## Danio rerio Dipeptidyl peptidase 1 (ctsc) [Q6P2V1]

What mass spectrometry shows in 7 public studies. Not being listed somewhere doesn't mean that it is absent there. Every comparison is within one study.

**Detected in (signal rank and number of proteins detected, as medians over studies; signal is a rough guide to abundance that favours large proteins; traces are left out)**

gastrointestinal tract — rank 290 of 1700 (1 study)
larva — rank 2600 of 6000 (1 study)
larval trunk — rank 3000 of 5700 (1 study)
atrium — rank 3300 of 5300 (1 study)
liver — rank 3400 of 5200 (1 study)
PAC2 cells — rank 4000 of 6400 (1 study)

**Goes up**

bbs1 knockout vs wild type — whole eyes of adult zebrafish — quantified only in bbs1 knockout (n=4)
day 14 (stationary phase) vs day 8 (exponential phase) — zebrafish PAC2 embryonic cell line cultured cells — 2-fold (n=4)
day 28 (late stationary phase) vs day 4 (early exponential phase) — zebrafish PAC2 embryonic cell line cultured cells — 3-fold (n=3)
day 18 (early stationary phase) vs day 7 (mid-exponential phase) — zebrafish PAC2 embryonic cell line cultured cells — 1.9-fold (n=3)